== fliC – B-type flagellin, Pseudomonas aeruginosa ==

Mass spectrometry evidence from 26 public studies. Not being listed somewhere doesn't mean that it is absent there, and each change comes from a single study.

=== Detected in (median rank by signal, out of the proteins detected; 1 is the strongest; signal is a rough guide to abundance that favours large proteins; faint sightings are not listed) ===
• pellicle biofilm  #3 of 1800 (1 study)
• cultured cells  #23 of 2700 (17 studies, middle half 6 to 49)
• intracellular in epithelial cells (Pseudomonas aeruginosa with Homo sapiens)  #170 of 4200 (1 study)
• cultured cells (Pseudomonas aeruginosa with Pseudomonas phage phiKZ)  #180 of 3000 (2 studies, 170 to 200)
• cultured cells (Pseudomonas aeruginosa with Pseudomonas phage WCHPA-P1)  #310 of 3400 (1 study)

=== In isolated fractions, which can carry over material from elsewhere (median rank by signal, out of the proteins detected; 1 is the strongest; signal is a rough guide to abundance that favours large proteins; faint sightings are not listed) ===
• cultured cells, culture medium  #8 of 440 (3 studies, 3 to 23)
• cultured cells, outer membrane  #11 of 490 (1 study)
• cultured cells, extracellular vesicles  #31 of 1500 (2 studies, 2 to 60)
• cultured cells, membranes  #52 of 2000 (2 studies, 35 to 69)
• cultured cells, polyphosphate granule-enriched pellet  #36 of 720 (1 study)
• cultured cells, soluble fraction  #82 of 2200 (1 study)

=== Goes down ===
• oxaborole-resistant mutant 7 vs wild type — Pseudomonas aeruginosa cultured in LB medium to early stationary phase — 1.5x (n=4)
• transition to carbon starvation (immediately after switch) vs 48 h nitrogen starvation — Pseudomonas aeruginosa UCBPP-PA14 cells in MOPS minimal medium — 2.7x (n=4)
• 24 h carbon starvation (after nitrogen starvation) vs 48 h nitrogen starvation — Pseudomonas aeruginosa UCBPP-PA14 cells in MOPS minimal medium — 3.1x (n=4)
• nutrient-replete growth vs 48 h nitrogen starvation — Pseudomonas aeruginosa UCBPP-PA14 cells in MOPS minimal medium — 2.2x (n=4)